metR (HTH-type transcriptional regulator MetR) in Escherichia coli

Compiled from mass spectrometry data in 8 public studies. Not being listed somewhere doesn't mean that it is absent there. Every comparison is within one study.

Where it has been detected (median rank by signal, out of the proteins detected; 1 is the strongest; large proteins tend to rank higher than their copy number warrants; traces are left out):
cultured cells: #1100 of 2000 (6 studies, 810 to 1500)

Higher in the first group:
norvaline added vs no addition, editing-deficient IleRS with clpB deletion, in Escherichia coli K-12 cells: 2.2-fold (n=4)
norvaline added vs no addition, editing-deficient IleRS, in Escherichia coli K-12 cells: 2.9-fold (n=4)
K4M* strain vs K4e parental strain, during mevalonate production, in engineered formatotrophic Escherichia coli K4 strains carrying the mevalonate pathway plasmid: 3-fold (n=4)
evolved K4Me1 vs K4e parental strain, during mevalonate production, in engineered formatotrophic Escherichia coli K4 strains carrying the mevalonate pathway plasmid: 3.4-fold (n=4)
evolved K4Me2 vs K4e parental strain, during mevalonate production, in engineered formatotrophic Escherichia coli K4 strains carrying the mevalonate pathway plasmid: 4.9-fold (n=4)
K4M* strain vs K4e parental strain, in engineered formatotrophic Escherichia coli K4 strains: quantified only in K4M* (n=3); this study has 2 more such comparisons
Resc4 expression vs natural metC expression, in soluble fraction of E. coli delta metC cells grown in minimal medium to stationary phase: 3-fold (n=3)

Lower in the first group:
editing-deficient IleRS vs wild-type IleRS, both with clpB deletion and norvaline added, in Escherichia coli K-12 cells: 2.1-fold (n=4)
fur deletion vs wild type, anaerobic growth, in uropathogenic Escherichia coli CFT073 cells grown in MOPS glucose minimal medium: 2-fold (n=3)
fur ryhB double deletion vs wild type, anaerobic growth, in uropathogenic Escherichia coli CFT073 cells grown in MOPS glucose minimal medium: 3-fold (n=3)
glucose plus casamino acids vs glucose only, wild type, in Escherichia coli BW25113 cells grown in M9 minimal medium: 38-fold (n=3)
glucose plus casamino acids vs glucose only, argR deletion, in Escherichia coli BW25113 cells grown in M9 minimal medium: quantified only in argR glucose (n=3)